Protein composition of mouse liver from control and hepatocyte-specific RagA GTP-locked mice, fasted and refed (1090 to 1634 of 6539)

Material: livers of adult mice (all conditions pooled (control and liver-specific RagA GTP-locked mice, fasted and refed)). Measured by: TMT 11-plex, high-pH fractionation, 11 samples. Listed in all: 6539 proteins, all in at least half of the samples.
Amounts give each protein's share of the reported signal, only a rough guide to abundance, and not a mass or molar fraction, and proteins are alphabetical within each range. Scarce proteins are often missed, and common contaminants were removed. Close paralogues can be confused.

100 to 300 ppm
Abca8b (ABC-type organic anion transporter ABCA8B); Abcc3 (ATP-binding cassette sub-family C member 3); Abcc6 (ATP-binding cassette sub-family C member 6); Abcd2 (ATP-binding cassette sub-family D member 2); Abhd11 (sn-1-specific diacylglycerol lipase ABHD11); Acot3 (Acyl-coenzyme A thioesterase 3); Acot4 (Peroxisomal succinyl-coenzyme A thioesterase); Acp1 (Low molecular weight phosphotyrosine protein phosphatase); Acp6 (Lysophosphatidic acid phosphatase type 6); Acsf3 (Malonate--CoA ligase ACSF3, mitochondrial); Acsl4 (Long-chain-fatty-acid--CoA ligase 4); Actr1a (Alpha-centractin); Adhfe1 (Hydroxyacid-oxoacid transhydrogenase, mitochondrial); Adsl (Adenylosuccinate lyase); Adss1 (Adenylosuccinate synthetase isozyme 1); Adss2 (Adenylosuccinate synthetase isozyme 2); Afmid (Kynurenine formamidase).
Agpat3 (1-acyl-sn-glycerol-3-phosphate acyltransferase gamma); Ahcyl1 (S-adenosylhomocysteine hydrolase-like protein 1); Aimp1 (Aminoacyl tRNA synthase complex-interacting multifunctional protein 1); Ak4 (Adenylate kinase 4, mitochondrial); Akap1 (A-kinase anchor protein 1, mitochondrial); Akr1b1 (Aldo-keto reductase family 1 member B1); Alcam (CD166 antigen); Aldh16a1 (Aldehyde dehydrogenase family 16 member A1); Ampd2 (AMP deaminase 2); Ank3 (Ankyrin-3); Ankfy1 (Rabankyrin-5); Anp32a (Acidic leucine-rich nuclear phosphoprotein 32 family member A); Anxa11 (Annexin A11); Ap1m1 (AP-1 complex subunit mu-1); Ap3b1 (AP-3 complex subunit beta-1); Ap3d1 (AP-3 complex subunit delta-1); Apoh (Beta-2-glycoprotein 1).
Apool (MICOS complex subunit Mic27); Arfgap2 (ADP-ribosylation factor GTPase-activating protein 2); Arpc1a (Actin-related protein 2/3 complex subunit 1A); Arpc3 (Actin-related protein 2/3 complex subunit 3); Ascc3 (Activating signal cointegrator 1 complex subunit 3); Aspg (60 kDa lysophospholipase); Aspscr1 (Tether containing UBX domain for GLUT4); Atg3 (Ubiquitin-like-conjugating enzyme ATG3); Atl2 (Atlastin-2); Atl3 (Atlastin-3); Atp1b1 (Sodium/potassium-transporting ATPase subunit beta-1); Atp2b1 (Plasma membrane calcium-transporting ATPase 1); Atp5f1e (ATP synthase F(1) complex subunit epsilon, mitochondrial); Atp5me (ATP synthase F(0) complex subunit e, mitochondrial); Atp5mg (ATP synthase F(0) complex subunit g, mitochondrial); Atp5pf (ATP synthase peripheral stalk subunit F6, mitochondrial); Atp6v1b2 (V-type proton ATPase subunit B, brain isoform).
Atp6v1h (V-type proton ATPase subunit H); Atxn2 (Ataxin-2); Atxn2l (Ataxin-2-like protein); Auh (Methylglutaconyl-CoA hydratase, mitochondrial); Bag3 (BAG family molecular chaperone regulator 3); Bbox1 (Gamma-butyrobetaine dioxygenase); Bche (Cholinesterase); Bcl2l13 (Bcl-2-like protein 13); Bclaf1 (Bcl-2-associated transcription factor 1); Birc6 (Dual E2 ubiquitin-conjugating enzyme/E3 ubiquitin-protein ligase BIRC6); Blvra (Biliverdin reductase A); Bsg (Basigin); Bzw1 (eIF5-mimic protein 2); C2cd2 (C2 domain-containing protein 2); C5 (Complement C5); Ca1 (Carbonic anhydrase 1); Cacybp (Calcyclin-binding protein).
Cad (Multifunctional protein CAD); Calm3/Calm2/Calm1 (Calmodulin-3); Caprin1 (Caprin-1); Ccdc93 (Coiled-coil domain-containing protein 93); Cd2ap (CD2-associated protein); Cdc42 (Cell division control protein 42 homolog); Cdk5rap3 (CDK5 regulatory subunit-associated protein 3); Celf1 (CUGBP Elav-like family member 1); Cenpv (Centromere protein V); Ces1e (Carboxylesterase 1E); Ces2g (Carboxylic ester hydrolase); Ces3b (Carboxylesterase 3B); Cfb (Complement factor B); Cgnl1 (Cingulin-like protein 1); Chordc1 (Cysteine and histidine-rich domain-containing protein 1); Ckap5 (Cytoskeleton-associated protein 5); Ckb (Creatine kinase B-type).
Clec4f (C-type lectin domain family 4 member F); Clint1 (Clathrin interactor 1); Clip1 (CAP-Gly domain-containing linker protein 1); Clmn (Calmin); Clpb (Mitochondrial disaggregase); Clta (Clathrin light chain A); Cltb (Clathrin light chain B); Clu (Clusterin); Cmas (N-acylneuraminate cytidylyltransferase); Cnp (2',3'-cyclic-nucleotide 3'-phosphodiesterase); Col18a1 (Collagen alpha-1(XVIII) chain); Col1a1 (Collagen alpha-1(I) chain); Col6a2 (Collagen alpha-2(VI) chain); Col6a5 (Collagen alpha-5(VI) chain); Cope (Coatomer subunit epsilon); Copg2 (Coatomer subunit gamma-2); Cops2 (COP9 signalosome complex subunit 2).
Coq9 (Ubiquinone biosynthesis protein COQ9, mitochondrial); Coro1a (Coronin-1A); Coro7 (Coronin-7); Cotl1 (Coactosin-like protein); Cox5b (Cytochrome c oxidase subunit 5B, mitochondrial); Cox6b1 (Cytochrome c oxidase subunit 6B1); Cpq (Carboxypeptidase Q); Crat (Carnitine O-acetyltransferase); Crip2 (Cysteine-rich protein 2); Cryl1 (Lambda-crystallin homolog); Cryzl2 (Quinone oxidoreductase-like protein 2); Ctsa (Lysosomal protective protein); Cul3 (Cullin-3); Cul4a (Cullin-4A); Cyc1 (Cytochrome c1, heme protein, mitochondrial); Cyp2a4 (Cytochrome P450 2A4); Cyp2b10 (Cytochrome P450 2B10).
Cyp2c37 (Cytochrome P450 2C37); Cyp2c39 (Cytochrome P450 2C39); Cyp2d22 (Cytochrome P450 CYP2D22); Cyp3a16 (Cytochrome P450 3A16); Cyp3a25 (Cytochrome P450 3A25); Cyp4f14 (Leukotriene-B4 omega-hydroxylase 3); Dazap1 (DAZ-associated protein 1); Dbnl (Drebrin-like protein); Dcaf11 (DDB1- and CUL4-associated factor 11); Dctn2 (Dynactin subunit 2); Ddc (Aromatic-L-amino-acid decarboxylase); Ddt (D-dopachrome decarboxylase); Ddx19a (ATP-dependent RNA helicase DDX19A); Ddx46 (Probable ATP-dependent RNA helicase DDX46); Ddx6 (Probable ATP-dependent RNA helicase DDX6); Dek (Protein DEK); Denr (Density-regulated protein).
Dera (Deoxyribose-phosphate aldolase); Dhfr (Dihydrofolate reductase); Dhrs7 (Dehydrogenase/reductase SDR family member 7); Dis3 (Exosome complex exonuclease RRP44); Dkc1 (H/ACA ribonucleoprotein complex subunit DKC1); Dlg1 (Disks large homolog 1); Dnaja2 (DnaJ homolog subfamily A member 2); Dnajb4 (DnaJ homolog subfamily B member 4); Dnajc13 (DnaJ heat shock protein family (Hsp40) member C13); Dsg2 (Desmoglein-2); Dtx3l (E3 ubiquitin-protein ligase DTX3L); Dync1li1 (Cytoplasmic dynein 1 light intermediate chain 1); Echdc2 (Enoyl-CoA hydratase domain-containing protein 2, mitochondrial); Edf1 (Endothelial differentiation-related factor 1); Efhd2 (EF-hand domain-containing protein D2); Ehd1 (EH domain-containing protein 1); Eif2a (Eukaryotic translation initiation factor 2A).
Eif3d (Eukaryotic translation initiation factor 3 subunit D); Eif3e (Eukaryotic translation initiation factor 3 subunit E); Eif3h (Eukaryotic translation initiation factor 3 subunit H); Eif3i (Eukaryotic translation initiation factor 3 subunit I); Eif3j2 (Eukaryotic translation initiation factor 3 subunit J-B); Eif3l (Eukaryotic translation initiation factor 3 subunit L); Eif3m (Eukaryotic translation initiation factor 3 subunit M); Eif4a2 (Eukaryotic initiation factor 4A-II); Eif4a3 (Eukaryotic initiation factor 4A-III); Eif4h (Eukaryotic translation initiation factor 4H); Elavl1 (ELAV-like protein 1); Eml4 (Echinoderm microtubule-associated protein-like 4); Enpp1 (Ectonucleotide pyrophosphatase/phosphodiesterase family member 1); Epb41l2 (Band 4.1-like protein 2); Eps15 (Epidermal growth factor receptor substrate 15); Eps8l2 (Epidermal growth factor receptor kinase substrate 8-like protein 2); Ero1a (ERO1-like protein alpha).
Erp29 (Endoplasmic reticulum resident protein 29); Esyt1 (Extended synaptotagmin-1); Etf1 (Eukaryotic peptide chain release factor subunit 1); Etnppl (Ethanolamine-phosphate phospho-lyase); Ewsr1 (RNA-binding protein EWS); Fabp2 (Fatty acid-binding protein, intestinal); Fads2 (Acyl-CoA 6-desaturase); Faf2 (FAS-associated factor 2); Fbl (rRNA 2'-O-methyltransferase fibrillarin); Fdx1 (Adrenodoxin, mitochondrial); Fis1 (Mitochondrial fission 1 protein); Fkbp15 (FK506-binding protein 15); Fkbp3 (Peptidyl-prolyl cis-trans isomerase FKBP3); Fkbp5 (Peptidyl-prolyl cis-trans isomerase FKBP5); Fkbp8 (Peptidyl-prolyl cis-trans isomerase FKBP8); Flad1 (FAD synthase); Fmo4 (Dimethylaniline monooxygenase [N-oxide-forming] 4).
Fndc3a (Fibronectin type-III domain-containing protein 3A); Fubp1 (Far upstream element-binding protein 1); Fubp3 (Far upstream element (FUSE)-binding protein 3); Fus (RNA-binding protein FUS); G3bp1 (Ras GTPase-activating protein-binding protein 1); Gak (Cyclin-G-associated kinase); Gale (UDP-glucose 4-epimerase); Galt (Galactose-1-phosphate uridylyltransferase); Ganc (Neutral alpha-glucosidase C); Gapvd1 (GTPase-activating protein and VPS9 domain-containing protein 1); Gbf1 (Golgi-specific brefeldin A-resistance guanine nucleotide exchange factor 1); Gbp7 (Guanylate-binding protein 7); Gfpt1 (Glutamine--fructose-6-phosphate aminotransferase [isomerizing] 1); Gimap4 (GTPase IMAP family member 4); Glg1 (Golgi apparatus protein 1); Glrx3 (Glutaredoxin-3); Glyctk (Glycerate kinase).
Gmfb (Glia maturation factor beta); Gmps (GMP synthase [glutamine-hydrolyzing]); Gna11 (Guanine nucleotide-binding protein subunit alpha-11); Gnai2 (Guanine nucleotide-binding protein G(i) subunit alpha-2); Gnb1 (Guanine nucleotide-binding protein G(I)/G(S)/G(T) subunit beta-1); Gnpda1 (Glucosamine-6-phosphate deaminase 1); Gnpnat1 (Glucosamine 6-phosphate N-acetyltransferase); Golim4 (Golgi integral membrane protein 4); Gpam (Glycerol-3-phosphate acyltransferase 1, mitochondrial); Gpd1l (Glycerol-3-phosphate dehydrogenase 1-like protein); Gpld1 (Phosphatidylinositol-glycan-specific phospholipase D); Gpt2 (Alanine aminotransferase 2); Gsdmd (Gasdermin-D); Gsta4 (Glutathione S-transferase A4); Gstm5 (Glutathione S-transferase Mu 5); Gstm6 (Glutathione S-transferase Mu 6); Gstm7 (Glutathione S-transferase Mu 7).
Gstp1/Gstp2 (Glutathione S-transferase P 1); Gstt2 (Glutathione S-transferase theta-2); H1-2 (Histone H1.2); H1-5 (Histone H1.5); H2-D1 (H-2 class I histocompatibility antigen, D-B alpha chain); Hbb-b1 (Hemoglobin subunit beta-1); Hbs1l (HBS1-like protein); Hexb (Beta-hexosaminidase subunit beta); Hint2 (Adenosine 5'-monophosphoramidase HINT2); Hip1r (Huntingtin-interacting protein 1-related protein); Hmgb2 (High mobility group protein B2); Hmox2 (Heme oxygenase 2); Hnrnpa0 (Heterogeneous nuclear ribonucleoprotein A0); Hnrnpa1 (Heterogeneous nuclear ribonucleoprotein A1); Hnrnpll (Heterogeneous nuclear ribonucleoprotein L-like); Hnrnpr (Heterogeneous nuclear ribonucleoprotein R); Hpgd (15-hydroxyprostaglandin dehydrogenase [NAD(+)]).
Hprt1 (Hypoxanthine-guanine phosphoribosyltransferase); Hrg (Histidine-rich glycoprotein); Hsd17b13 (17-beta-hydroxysteroid dehydrogenase 13); Hsd17b8 ((3R)-3-hydroxyacyl-CoA dehydrogenase); Hspa1b/Hspa1a (Heat shock 70 kDa protein 1B); Hspa4l (Heat shock 70 kDa protein 4L); Htatip2 (Protein HTATIP2); Htatsf1 (17S U2 SnRNP complex component HTATSF1); Htt (Huntingtin); Hyi (Putative hydroxypyruvate isomerase); Icam1 (Intercellular adhesion molecule 1); Idh3b (Isocitrate dehydrogenase); Idh3g (Isocitrate dehydrogenase [NAD] subunit gamma 1, mitochondrial); Ido2 (Indoleamine 2,3-dioxygenase 2); Igf2r (Cation-independent mannose-6-phosphate receptor); Ighg2b (Immunoglobulin heavy constant gamma 2B); Igtp (Immunity-related GTPase family M protein 3).
Ilf3 (Interleukin enhancer-binding factor 3); Ilvbl (2-hydroxyacyl-CoA lyase 2); Impa1 (Inositol monophosphatase 1); Impdh2 (Inosine-5'-monophosphate dehydrogenase 2); Inhca (Inhibitor of carbonic anhydrase); Insr (Insulin receptor); Irgm1 (Immunity-related GTPase family M protein 1); Isoc1 (Isochorismatase domain-containing protein 1); Ist1 (IST1 homolog); Itih1 (Inter-alpha-trypsin inhibitor heavy chain H1); Iyd (Iodotyrosine deiodinase 1); Keg1 (Glycine N-acyltransferase-like protein Keg1); Klkb1 (Plasma kallikrein); L2hgdh (L-2-hydroxyglutarate dehydrogenase, mitochondrial); Lasp1 (LIM and SH3 domain protein 1); Lbr (Delta(14)-sterol reductase LBR); Lhpp (Phospholysine phosphohistidine inorganic pyrophosphate phosphatase).
Lipa (Lysosomal acid lipase/cholesteryl ester hydrolase); Lpp (Lipoma-preferred partner homolog); Lrpap1 (Alpha-2-macroglobulin receptor-associated protein); Lrrc47 (Leucine-rich repeat-containing protein 47); Lsr (Lipolysis-stimulated lipoprotein receptor); Ltn1 (E3 ubiquitin-protein ligase listerin); Man1a1 (Mannosyl-oligosaccharide 1,2-alpha-mannosidase IA); Man2b1 (Lysosomal alpha-mannosidase); Maoa (Amine oxidase [flavin-containing] A); Map2k2 (Dual specificity mitogen-activated protein kinase kinase 2); Mapk1 (Mitogen-activated protein kinase 1); Mecp2 (Methyl-CpG-binding protein 2); Mettl26 (Methyltransferase-like 26); Mfn2 (Mitofusin-2); Mgll (Monoglyceride lipase); Mix23 (Protein MIX23); Mlec (Malectin).
Mmaa (Methylmalonic aciduria type A homolog, mitochondrial); Mocos (Molybdenum cofactor sulfurase); Mocs1 (Molybdenum cofactor biosynthesis protein 1); Mpc2 (Mitochondrial pyruvate carrier 2); Mpp1 (55 kDa erythrocyte membrane protein); Mpst (3-mercaptopyruvate sulfurtransferase); Mrpl13 (Large ribosomal subunit protein uL13m); Mrps5 (Small ribosomal subunit protein uS5m); Mta2 (Metastasis-associated protein MTA2); Mthfsl (5-formyltetrahydrofolate cyclo-ligase); Mtus1 (Microtubule-associated tumor suppressor 1 homolog); Mtx2 (Metaxin-2); Mug2 (Murinoglobulin-2); Myh10 (Myosin-10); Myh11 (Myosin-11); Mylk (Myosin light chain kinase, smooth muscle); Myo1d (Unconventional myosin-Id).
Naglu (Alpha-N-acetylglucosaminidase); Nans (N-acetylneuraminate-9-phosphate synthase); Napa (Alpha-soluble NSF attachment protein); Nat8f1/Nat8b-ps (N-acetyltransferase 8F1); Nat8f2 (N-acetyltransferase family 8 member 2); Naxd (ATP-dependent (S)-NAD(P)H-hydrate dehydratase); Naxe (NAD(P)H-hydrate epimerase); Nbas (Neuroblastoma-amplified sequence); Nceh1 (Neutral cholesterol ester hydrolase 1); Nckap1 (Nck-associated protein 1); Ncln (BOS complex subunit NCLN); Ndufa12 (NADH dehydrogenase [ubiquinone] 1 alpha subcomplex subunit 12); Ndufa13 (NADH dehydrogenase [ubiquinone] 1 alpha subcomplex subunit 13); Ndufa2 (NADH dehydrogenase [ubiquinone] 1 alpha subcomplex subunit 2); Ndufa4 (Cytochrome c oxidase subunit NDUFA4); Ndufa5 (NADH dehydrogenase [ubiquinone] 1 alpha subcomplex subunit 5); Ndufa8 (NADH dehydrogenase [ubiquinone] 1 alpha subcomplex subunit 8).
Ndufb10 (NADH dehydrogenase [ubiquinone] 1 beta subcomplex subunit 10); Ndufb9 (NADH dehydrogenase [ubiquinone] 1 beta subcomplex subunit 9); Ndufs3 (NADH dehydrogenase [ubiquinone] iron-sulfur protein 3, mitochondrial); Ndufv2 (NADH dehydrogenase [ubiquinone] flavoprotein 2, mitochondrial); Ndufv3 (NADH dehydrogenase [ubiquinone] flavoprotein 3, mitochondrial); Nedd4 (E3 ubiquitin-protein ligase NEDD4); Nherf1 (Na(+)/H(+) exchange regulatory cofactor NHE-RF1); Nit1 (Deaminated glutathione amidase); Nln (Neurolysin, mitochondrial); Nmt1 (Glycylpeptide N-tetradecanoyltransferase 1); Nolc1 (Nucleolar and coiled-body phosphoprotein 1); Nop56 (Nucleolar protein 56); Nploc4 (Nuclear protein localization protein 4 homolog); Nqo1 (NAD(P)H dehydrogenase [quinone] 1); Nrdc (Nardilysin); Nsun2 (RNA cytosine C(5)-methyltransferase NSUN2); Nub1 (NEDD8 ultimate buster 1).
Nucks1 (Nuclear ubiquitous casein and cyclin-dependent kinase substrate 1); Nup133 (Nuclear pore complex protein Nup133); Nup98 (Nuclear pore complex protein Nup98-Nup96); Ogt (UDP-N-acetylglucosamine--peptide N-acetylglucosaminyltransferase 110 kDa subunit); Osbp (Oxysterol-binding protein 1); P01878 (Ig alpha chain C region); Pacsin2 (Protein kinase C and casein kinase substrate in neurons protein 2); Pacsin3 (Protein kinase C and casein kinase II substrate protein 3); Pafah1b1 (Platelet-activating factor acetylhydrolase IB subunit beta); Pafah2 (Platelet-activating factor acetylhydrolase 2, cytoplasmic); Palld (Palladin); Pals2 (Protein PALS2); Parp3 (Protein mono-ADP-ribosyltransferase PARP3); Pcbp2 (Poly(rC)-binding protein 2); Pcdh1 (Protocadherin 1); Pcyt1a (Choline-phosphate cytidylyltransferase A); Pdcd4 (Programmed cell death protein 4).
Pdlim1 (PDZ and LIM domain protein 1); Pds5b (Sister chromatid cohesion protein PDS5 homolog B); Pdxdc1 (Pyridoxal-dependent decarboxylase domain-containing protein 1); Pdxk (Pyridoxal kinase); Pepd (Xaa-Pro dipeptidase); Pex1 (Peroxisomal ATPase PEX1); Pex6 (Peroxisomal ATPase PEX6); Pfkfb1 (6-phosphofructo-2-kinase/fructose-2,6-bisphosphatase 1); Pgm2 (Phosphopentomutase); Pgm3 (Phosphoacetylglucosamine mutase); Phka2 (Phosphorylase b kinase regulatory subunit alpha, liver isoform); Phkb (Phosphorylase b kinase regulatory subunit beta); Phyhd1 (Phytanoyl-CoA dioxygenase domain-containing protein 1); Pigr (Polymeric immunoglobulin receptor); Plekha6 (Pleckstrin homology domain-containing family A member 6); Pm20d1 (N-fatty-acyl-amino acid synthase/hydrolase PM20D1); Pmm2 (Phosphomannomutase 2).
Pmpcb (Mitochondrial-processing peptidase subunit beta); Pnpla8 (Calcium-independent phospholipase A2-gamma); Pnpo (Pyridoxine-5'-phosphate oxidase); Pnpt1 (Polyribonucleotide nucleotidyltransferase 1, mitochondrial); Polr2b (DNA-directed RNA polymerase II subunit RPB2); Pon1 (Serum paraoxonase/arylesterase 1); Ppcs (Phosphopantothenate--cysteine ligase); Ppl (Periplakin); Ppm1b (Ppm1b protein); Ppp1r12a (Protein phosphatase 1 regulatory subunit 12A); Ppp1r7 (Protein phosphatase 1 regulatory subunit 7); Ppt1 (Palmitoyl-protein thioesterase 1); Prdx4 (Peroxiredoxin-4); Prpf19 (Pre-mRNA-processing factor 19); Prpf40a (Pre-mRNA-processing factor 40 homolog A); Prrc1 (Protein PRRC1); Prrc2a (Protein PRRC2A).
Prxl2a (Peroxiredoxin-like 2A); Psip1 (PC4 and SFRS1-interacting protein); Psma4 (Proteasome subunit alpha type-4); Psmb1 (Proteasome subunit beta type-1); Psmb2 (Proteasome subunit beta type-2); Psmb3 (Proteasome subunit beta type-3); Psmb4 (Proteasome subunit beta type-4); Psmd4 (26S proteasome non-ATPase regulatory subunit 4); Psmd5 (26S proteasome non-ATPase regulatory subunit 5); Psmd7 (26S proteasome non-ATPase regulatory subunit 7); Ptcd3 (Small ribosomal subunit protein mS39); Ptges3 (Prostaglandin E synthase 3); Ptgr3 (Prostaglandin reductase-3); Ptpn6 (Tyrosine-protein phosphatase non-receptor type 6); Puf60 (Poly(U)-binding-splicing factor PUF60); Purb (Transcriptional regulator protein Pur-beta); Pycr3 (Pyrroline-5-carboxylate reductase 3).
Pygb (Glycogen phosphorylase, brain form); Rab10 (Ras-related protein Rab-10); Rab6a/Rab6b (Ras-related protein Rab-6A); Rabggta (Geranylgeranyl transferase type-2 subunit alpha); Rangap1 (Ran GTPase-activating protein 1); Rap1b (Ras-related protein Rap-1b); Rdh11 (Retinol dehydrogenase 11); Rmdn1 (Regulator of microtubule dynamics protein 1); Rpl10/Rpl10l (Large ribosomal subunit protein uL16); Rpl13 (Large ribosomal subunit protein eL13); Rpl15 (Large ribosomal subunit protein eL15); Rpl18a (Large ribosomal subunit protein eL20); Rpl28 (Large ribosomal subunit protein eL28); Rpl35a (Large ribosomal subunit protein eL33); Rplp2 (Large ribosomal subunit protein P2); Rps12 (Small ribosomal subunit protein eS12); Rps15 (Small ribosomal subunit protein uS19).
Rps20 (Small ribosomal subunit protein uS10); Rps23 (Small ribosomal subunit protein uS12); Rps25 (Small ribosomal subunit protein eS25); Rps6ka1 (Ribosomal protein S6 kinase alpha-1); Rps8 (Small ribosomal subunit protein eS8); Rtn4 (Reticulon-4); Ruvbl1 (RuvB-like 1); Ruvbl2 (RuvB-like 2); S100a9 (Protein S100-A9); Sae1 (SUMO-activating enzyme subunit 1); Safb (Scaffold attachment factor B1); Sarnp (SAP domain-containing ribonucleoprotein); Sart3 (Spliceosome associated factor 3, U4/U6 recycling protein); Sbds (Ribosome maturation protein SBDS); Scarb1 (Scavenger receptor class B member 1); Scpep1 (Retinoid-inducible serine carboxypeptidase); Scrn2 (Secernin-2).
Scrn3 (Secernin-3); Scyl2 (SCY1-like protein 2); Sec16a (Protein transport protein Sec16A); Sec22b (Vesicle-trafficking protein SEC22b); Sec23b (Protein transport protein Sec23B); Sec61a1 (Protein transport protein Sec61 subunit alpha isoform 1); Selenoo (Protein adenylyltransferase SelO, mitochondrial); Sephs2 (Selenide, water dikinase 2); Sepsecs (O-phosphoseryl-tRNA(Sec) selenium transferase); Sept2 (Septin-2); Septin11 (Septin-11); Serpina1a/Serpina1c (Alpha-1-antitrypsin 1-1); Set (Protein SET); Sfxn2 (Sideroflexin-2); Shtn1 (Shootin-1); Skic3 (Superkiller complex protein 3); Slc22a26 (Solute carrier family 22 (organic cation transporter), member 26).
Slc25a25 (Mitochondrial adenyl nucleotide antiporter SLC25A25); Slc2a2 (Solute carrier family 2, facilitated glucose transporter member 2); Slc4a4 (Electrogenic sodium bicarbonate cotransporter 1); Slk (STE20-like serine/threonine-protein kinase); Slmap (Sarcolemmal membrane-associated protein); Smarca2 (SWI/SNF-related matrix-associated actin-dependent regulator of chromatin subfamily A member 2); Smarca5 (SWI/SNF-related matrix-associated actin-dependent regulator of chromatin subfamily A member 5); Snx6 (Sorting nexin-6); Soat2 (Sterol O-acyltransferase 2); Sod2 (Superoxide dismutase [Mn], mitochondrial); Spag9 (C-Jun-amino-terminal kinase-interacting protein 4); Spcs2 (Signal peptidase complex subunit 2); Spg7 (Mitochondrial inner membrane m-AAA protease component paraplegin); Srrm2 (Serine/arginine repetitive matrix protein 2); Srsf1 (Serine/arginine-rich splicing factor 1); Ssbp1 (Single-stranded DNA-binding protein, mitochondrial); Stat5b (Signal transducer and activator of transcription 5B).
Stau1 (Double-stranded RNA-binding protein Staufen homolog 1); Stbd1 (Starch-binding domain-containing protein 1); Steap4 (Metalloreductase STEAP4); Stoml2 (Stomatin-like protein 2, mitochondrial); Stxbp3 (Syntaxin-binding protein 3); Sult1b1 (Sulfotransferase 1B1); Sult1c2 (Sulfotransferase 1C2); Sult2a8 (Sulfotransferase 2A8); Supt16h (FACT complex subunit SPT16); Supt5h (Transcription elongation factor SPT5); Tardbp (TAR DNA-binding protein 43); Tat (Tyrosine aminotransferase); Tbc1d15 (TBC1 domain family member 15); Tbl2 (Transducin beta-like protein 2); Tbrg4 (FAST kinase domain-containing protein 4); Tcerg1 (Transcription elongation regulator 1); Tfg (TFG protein).
Timm44 (Mitochondrial import inner membrane translocase subunit TIM44); Tjp2 (Tight junction protein 2); Tm9sf4 (Transmembrane 9 superfamily member 4); Tmed4 (Transmembrane emp24 domain-containing protein 4); Tmed7 (Transmembrane p24-trafficking protein 7); Tmem214 (Transmembrane protein 214); Tmod3 (Tropomodulin-3); Tmpo (Lamina-associated polypeptide 2, isoforms alpha/zeta); Tnpo1 (Transportin-1); Tnxb (Tenascin X); Tor1aip1 (Torsin-1A-interacting protein 1); Tpm4 (Tropomyosin alpha-4 chain); Tpmt (Thiopurine S-methyltransferase); Tpp1 (Tripeptidyl-peptidase 1); Trappc8 (Trafficking protein particle complex 8); Tsfm (Elongation factor Ts, mitochondrial); Ttr (Transthyretin).
Twf1 (Twinfilin-1); Txnl1 (Thioredoxin-like protein 1); Txnrd2 (Thioredoxin reductase 2, mitochondrial); Uba2 (SUMO-activating enzyme subunit 2); Uba6 (Ubiquitin-like modifier-activating enzyme 6); Ubap2l (Ubiquitin-associated protein 2-like); Ube2l3 (Ubiquitin-conjugating enzyme E2 L3); Ube4a (Ubiquitin conjugation factor E4 A); Ubtf (Nucleolar transcription factor 1); Ufd1 (Ubiquitin recognition factor in ER-associated degradation protein 1); Ugt1a2 (UDP-glucuronosyltransferase 1-2); Ugt1a6b (UDP-glucuronosyltransferase); Ugt2b35 (UDP-glucuronosyltransferase); Unc45a (Protein unc-45 homolog A); Urah (5-hydroxyisourate hydrolase); Usp10 (Ubiquitin carboxyl-terminal hydrolase 10); Usp14 (Ubiquitin carboxyl-terminal hydrolase 14).
Usp15 (Ubiquitin carboxyl-terminal hydrolase 15); Usp24 (Ubiquitin carboxyl-terminal hydrolase 24); Usp4 (Ubiquitin carboxyl-terminal hydrolase 4); Usp47 (Ubiquitin carboxyl-terminal hydrolase 47); Usp7 (Ubiquitin carboxyl-terminal hydrolase 7); Vat1 (Synaptic vesicle membrane protein VAT-1 homolog); Vbp1 (Prefoldin subunit 3); Vdac3 (Non-selective voltage-gated ion channel VDAC3); Vps4b (Vacuolar protein sorting-associated protein 4B); Wars1 (Tryptophan--tRNA ligase, cytoplasmic); Washc2 (WASH complex subunit 2); Washc5 (WASH complex subunit 5); Wbp11 (WW domain-binding protein 11); Wdr11 (WD repeat-containing protein 11); Xrn2 (5'-3' exoribonuclease 2); Ykt6 (Synaptobrevin homolog YKT6); Zc3h15 (Zinc finger CCCH domain-containing protein 15).
Zzef1 (Zinc finger ZZ-type and EF-hand domain-containing protein 1).